# nuoC NADH-quinone oxidoreductase subunit C, Streptomyces coelicolor

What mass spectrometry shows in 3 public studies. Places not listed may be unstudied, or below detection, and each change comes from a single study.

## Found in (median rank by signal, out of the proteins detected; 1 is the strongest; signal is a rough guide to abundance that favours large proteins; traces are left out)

- cultured cells | no. 660 of 2000 (3 studies, 480 to 670)

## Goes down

- Streptomyces coelicolor colonies grown on SFM agar; strain 2H1I vs wild type: 1.9-fold (n=3)
- Streptomyces coelicolor colonies grown on SFM agar; strain 9H1A vs wild type: 1.5-fold (n=3)
- Streptomyces coelicolor A3(2) scbA deletion strains grown on solid 79NG medium; atrA overexpression vs empty vector, both in scbA deletion strain, 27 h: 2-fold (n=3)